yeeN, Probable transcriptional regulatory protein YeeN, Escherichia coli

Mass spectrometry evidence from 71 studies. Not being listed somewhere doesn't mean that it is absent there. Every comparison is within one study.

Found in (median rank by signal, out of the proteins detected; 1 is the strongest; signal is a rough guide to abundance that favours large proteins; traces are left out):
- cultured cells (Escherichia coli with Escherichia virus T7) [no. 330 of 2700 (1 study)]
- cultured cells (Escherichia coli with Eggerthella lenta) [no. 250 of 1300 (1 study)]
- adhered cells [no. 320 of 1000 (1 study)]
- cultured cells (Escherichia coli with Escherichia phage hildybeyeler) [no. 610 of 2400 (1 study)]
- cultured cells [no. 600 of 1700 (62 studies, middle half 450 to 770)]
- biofilm [no. 780 of 2100 (2 studies, 720 to 840)]
- cultured cells (Escherichia coli with Piromyces finnis) [no. 930 of 1600 (1 study)]

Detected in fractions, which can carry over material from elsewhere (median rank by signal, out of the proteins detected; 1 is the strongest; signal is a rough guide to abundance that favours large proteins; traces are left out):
- cultured cells, insoluble fraction [no. 580 of 2200 (1 study)]
- cultured cells, soluble fraction [no. 630 of 2100 (1 study)]

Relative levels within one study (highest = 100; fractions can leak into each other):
- fractions of cultured cells: Tris-soluble fraction 100

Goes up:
- 90 min outgrowth vs stationary phase (0 min) [Escherichia coli K-12 cells growing in LB]: 3-fold (n=2)
- exponential phase vs lag phase [Escherichia coli K-12 DH5α cells grown in M9LB medium]: 1.3-fold (n=3)
- hfq deletion vs wild type [Escherichia coli K-12 MG1655 cells grown in Gutnick minimal medium and nitrogen-starved for 24 h]: 1.4-fold (n=3)
- 5x rnpA49 amplification vs rnpA49 parent, both at 40 C [Escherichia coli K-12 MG1655 cultures]: 1.3-fold (n=2)
- evolved K4Me2 vs K4e parental strain, during mevalonate production [engineered formatotrophic Escherichia coli K4 strains carrying the mevalonate pathway plasmid]: 2.3-fold (n=4)
- evolved K4Me1 vs K4e parental strain [engineered formatotrophic Escherichia coli K4 strains]: 2.8-fold (n=3)
- evolved K4Me2 vs K4e parental strain [engineered formatotrophic Escherichia coli K4 strains]: 3.6-fold (n=3)

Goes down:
- periplasmic hGH production (DsbA signal peptide) vs empty vector [Escherichia coli W3110 Δrha cells carrying a rhamnose-inducible expression vector, grown in LB]: quantified only in empty vector (n=3)
- periplasmic hGH production (OmpA signal peptide) vs empty vector [Escherichia coli W3110 Δrha cells carrying a rhamnose-inducible expression vector, grown in LB]: quantified only in empty vector (n=3)
- periplasmic hGH production (PhoA signal peptide) vs empty vector [Escherichia coli W3110 Δrha cells carrying a rhamnose-inducible expression vector, grown in LB]: quantified only in empty vector (n=3)
- aerobic vs anaerobic growth, wild type [uropathogenic Escherichia coli CFT073 cells grown in MOPS glucose minimal medium]: 1.6-fold (n=3)
- aerobic vs anaerobic growth, wild type [Escherichia coli K-12 MG1655 cells grown in MOPS glucose minimal medium]: 1.6-fold (n=3)
- nitroxoline-resistant mutant M10 vs wild type [Escherichia coli ATCC 25922 grown to early stationary phase in Mueller-Hinton broth]: 2-fold (n=4)
- mnmA deletion vs wild type [Escherichia coli BW25113 cells grown anaerobically in LB with nitrate]: 1.7-fold (n=3)

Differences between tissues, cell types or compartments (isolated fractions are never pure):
- Tris/Triton X-100-soluble fraction vs Tris-soluble fraction [Escherichia coli K-12 MG1655 cells grown in LB to early stationary phase]: quantified only in Tris-soluble (n=3)